CLDN7 (Claudin-7), Homo sapiens

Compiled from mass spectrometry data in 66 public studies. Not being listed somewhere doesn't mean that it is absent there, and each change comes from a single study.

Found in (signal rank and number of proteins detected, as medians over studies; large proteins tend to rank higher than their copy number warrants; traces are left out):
* intestinal organoid monolayers (Homo sapiens with microbial community)  rank 260 of 6300 (1 study)
* jejunal enterocytes  rank 790 of 6200 (1 study)
* jejunal enteroids  rank 860 of 6700 (1 study)
* jejunal mucosa  rank 1000 of 6400 (1 study)
* NCI-H660 cells  rank 1500 of 9500 (1 study)
* LS174T cells  rank 1300 of 6000 (1 study)
* skin organoid epidermis  rank 2200 of 7100 (1 study)
* patient-derived tumoroids  rank 2200 of 6600 (1 study)
* NCI-H292 cells  rank 2400 of 6000 (1 study)
* MCF7 cells  rank 2000 of 4200 (6 studies, 720 to 5200)
* MCF10A cells  rank 3000 of 7800 (2 studies, 2500 to 3400)
* colon  rank 2200 of 4400 (1 study)
* Caco-2 cells  rank 2500 of 5200 (1 study)
* SW480 cells  rank 3400 of 8800 (2 studies, 3300 to 3500)
* colon mucosa  rank 2500 of 4900 (1 study)
* pancreatic duct-like organoids  rank 2500 of 4200 (1 study)
* Panc 10.05 cells  rank 2800 of 5500 (1 study)
* LNCaP cells  rank 3200 of 6700 (3 studies, 3100 to 3900)
* intestinal epithelial cell monolayers  rank 2900 of 5500 (1 study)
* LS1034 cells  rank 3600 of 7900 (1 study)
* AGS cells  rank 3000 of 5200 (2 studies, 2600 to 3400)
* organotypic epidermis  rank 3400 of 6700 (1 study)
* HPAC cells  rank 3400 of 6100 (1 study)
* LS180 cells  rank 4600 of 11000 (1 study)
* kidney cortex  rank 3100 of 4600 (2 studies, 2100 to 4000)
* AsPC-1 cells  rank 3700 of 6700 (1 study)
* enteroids  rank 3600 of 6300 (1 study)
* SW1463 cells  rank 4300 of 8600 (1 study)
* HT-29 cells  rank 4500 of 9400 (2 studies, 4300 to 4800)
* HaCaT cells  rank 4200 of 7700 (2 studies, 3700 to 4700)
* MDA-MB-468 cells  rank 5100 of 11000 (1 study)
* HCT116 cells  rank 4600 of 8700 (3 studies, 1800 to 7300)
* HaCaT cells (Homo sapiens with Human alphaherpesvirus 1)  rank 3900 of 5800 (1 study)
* SU.86.86 cells  rank 4600 of 7900 (1 study)
* KM12 cells  rank 4300 of 6700 (1 study)
* gastric cancer cell lines  rank 4800 of 7500 (1 study)
* prostate cancer organoids  rank 4700 of 7100 (1 study)
* trophectoderm-like cells  rank 5300 of 8600 (1 study)
* Huh7 cells  rank 5000 of 7200 (1 study)
* COR-L24 cells  rank 5900 of 8500 (1 study)
* colorectal tumor  rank 6800 of 10000 (1 study)

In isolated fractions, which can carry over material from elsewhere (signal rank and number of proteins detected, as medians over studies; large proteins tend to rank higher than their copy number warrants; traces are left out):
* Man-13 embryonic stem cells, culture medium  rank 110 of 2300 (1 study)
* MCF10A cells, extracellular vesicles  rank 180 of 2100 (1 study)
* HCT116 cells, membranes  rank 530 of 3800 (1 study)
* HCT116 cells, nucleus  rank 660 of 4700 (1 study)
* lung, extracellular vesicles  rank 470 of 1800 (1 study)
* ascites, extracellular vesicles  rank 620 of 2900 (1 study)
* PNT2 cells, membranes  rank 740 of 3000 (1 study)
* SW480 cells, culture medium  rank 980 of 5100 (1 study)

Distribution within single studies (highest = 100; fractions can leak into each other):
* large intestine cancer cell lines 100, upper aerodigestive tract cancer cell lines 90, breast cancer cell lines 87, endometrium cancer cell lines 78, down to pleura cancer cell lines 6
* PNT2 cells membranes 100, Caco-2 cells membranes 33, SK-BR-3 cells membranes 32
* induced pluripotent stem cells 100
* Panc 10.05 cells 100, HPAC cells 71, AsPC-1 cells 56, SW1990 cells 6

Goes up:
* extracellular vesicles isolated from human amniotic fluid; term vs second trimester gestation: 2.4× (n=6)
* surgically resected breast tissue from patients with triple-negative breast cancer; triple-negative breast tumor vs matched adjacent non-tumor tissue: 1.9× (n=9)
* human Calu-3 lung adenocarcinoma cells; ancestral SARS-CoV-2 (3 days) vs not infected: 1.6× (n=3)
* human neural stem cells differentiated in culture for 14 days vs human neural stem cells in culture; 14 days of differentiation (PBS) vs undifferentiated: 6.9× (n=3)
* human Huh7 cells; 10 µM DUBTAC A1 (48 h) vs DMSO: 2.2× (n=3)
* human induced pluripotent stem cells differentiated into keratinocytes in culture; day 17 of differentiation vs day 0: 2.8× (n=5)
* human Ff-I01 iPSCs differentiated into hepatocyte-like cells in 2D culture; day 7 of differentiation vs day 0 iPSCs: 4.1× (n=3)
* human Ff-I01 iPSCs differentiated into hepatocyte-like cells in 2D culture; day 9 of differentiation vs day 0 iPSCs: 5.9× (n=3)
* human Ff-I01 iPSCs differentiated into hepatocyte-like cells in 2D culture; day 11 of differentiation vs day 0 iPSCs: 8.4× (n=3)
* human Ff-I01 iPSCs differentiated into hepatocyte-like cells in 2D culture; day 13 of differentiation vs day 0 iPSCs: 12× (n=3); this study has 2 more such comparisons
* human jejunal enteroids derived from adult stem cells; basal-out suspension culture vs Matrigel culture, both in differentiation medium for 6 days: 2.1× (n=4)
* human jejunal enteroids derived from adult stem cells; apical-out suspension culture vs Matrigel culture, both in differentiation medium for 6 days: 1.6× (n=4)
* human MCF7 breast cancer cells; STARD7 shRNA knockdown vs control shRNA: 1.9× (n=3)
* human PaTu-8902 pancreatic cancer cells; 500 nM brequinar (7 days) vs DMSO: 1.7× (n=3)
* human PaTu-8902 pancreatic cancer cells; 5 uM brequinar (7 days) vs DMSO: 1.8× (n=3)
* human PC3 cells; compound T (48 h) vs DMSO: 1.9× (n=3)
* human naive pluripotent stem cells differentiated in 2D culture toward trophectoderm; 2% DMSO vs N2B27 medium without DMSO: 2.4×

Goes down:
* human 22Rv1 prostate cancer cells vs human RWPE-1 benign prostate epithelial cells; 22Rv1 prostate cancer cells vs benign RWPE-1 cells, both in MEM: quantified only in RWPE-1 MEM (n=3)
* colon tissue from colorectal cancer patients; colorectal cancer tumor vs adjacent normal tissue: 1.5× (n=45)
* human iPSC-derived endothelial cells vs human induced pluripotent stem cells; iPSC-derived endothelial cells (day 21) vs undifferentiated iPSCs: quantified only in iPSC (n=3)
* human induced pluripotent stem cells differentiated into keratinocytes in culture; passage 0 vs day 17 of differentiation: 2.8× (n=5)
* human KOLF2.1J iPSCs differentiated into neurons in culture; day 3 of neuronal differentiation vs undifferentiated iPSCs: quantified only in day 0 (n=5)
* human KOLF2.1J iPSCs differentiated into neurons in culture; day 7 of neuronal differentiation vs undifferentiated iPSCs: quantified only in day 0 (n=5)
* human KOLF2.1J iPSCs differentiated into neurons in culture; day 14 of neuronal differentiation vs undifferentiated iPSCs: quantified only in day 0 (n=5)
* human KOLF2.1J iPSCs differentiated into neurons in culture; day 21 of neuronal differentiation vs undifferentiated iPSCs: quantified only in day 0 (n=5)
* human KOLF2.1J iPSCs differentiated into neurons in culture; day 28 of neuronal differentiation vs undifferentiated iPSCs: quantified only in day 0 (n=5)
* human LNCaP prostate cancer cells vs human RWPE-1 benign prostate epithelial cells; LNCaP prostate cancer cells vs benign RWPE-1 cells, both in MEM: quantified only in RWPE-1 MEM (n=3)
* lung tissue of non-small cell lung cancer patients; lung tumor vs normal tumor-adjacent tissue: 2.2× (n=25)
* human MCF7 breast cancer cells; long-term estrogen-deprived (LTED) cells in their own estrogen-free medium vs parental cells in normal medium: 1.6× (n=3)
* human MCF7 breast cancer cells; long-term estrogen deprivation vs parental regular medium: 2.1× (n=3)
* human PC3 prostate cancer cells vs human RWPE-1 benign prostate epithelial cells; PC3 prostate cancer cells vs benign RWPE-1 cells, both in MEM: quantified only in RWPE-1 MEM (n=3)
* laser-microdissected cells from formalin-fixed prostate tissue of a patient with signet ring cell carcinoma; signet ring carcinoma cells vs non-cancerous epithelial cells: 2.1× (n=3)
* patient-derived organoids from metastatic prostate cancer (line B110L); olaparib plus abiraterone (24 h) vs untreated: 2.1× (n=2)
* patient-derived organoids from metastatic prostate cancer (line B110L); olaparib plus abiraterone vs olaparib alone (24 h): 1.9× (n=2)
* human SW620 colorectal adenocarcinoma cells vs human SW480 colorectal adenocarcinoma cells; SW620 vs SW480 cells: 1.8× (n=3)

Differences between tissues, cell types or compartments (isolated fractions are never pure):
* conditioned medium of human DiFi colorectal cancer cells; exomeres vs extracellular vesicle pellet, 2D culture: quantified only in EV pellet 2D (n=3)
* conditioned medium of human DiFi colorectal cancer cells; supermeres vs extracellular vesicle pellet, 2D culture: quantified only in EV pellet 2D (n=3)
* conditioned medium of human DiFi colorectal cancer cells; exomeres vs extracellular vesicle pellet, 3D culture: quantified only in EV pellet 3D (n=3)
* conditioned medium of human DiFi colorectal cancer cells; supermeres vs extracellular vesicle pellet, 3D culture: quantified only in EV pellet 3D (n=3)
* conditioned medium of human DiFi colorectal cancer cells grown in a 3D hollow-fiber bioreactor; non-vesicular fraction vs small EVs: 16× lower (n=4)
* human SW480 colorectal cancer cells; small extracellular vesicles vs cell lysate: quantified only in SW480 sEV (n=3)
* human SW480 colorectal cancer cells; large extracellular vesicles vs cell lysate: quantified only in SW480 lEV (n=3)
* human SW480 colorectal cancer cells; small membrane-bound remnants vs cell lysate: quantified only in SW480 sMB-R (n=3)

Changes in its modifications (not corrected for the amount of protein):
* S207 phosphorylation (O95471): human iPSC-derived alveolar epithelial type 2 cells carrying doxycycline-inducible KRAS G12D; doxycycline-induced KRAS G12D vs vehicle: 1.5× higher (n=4)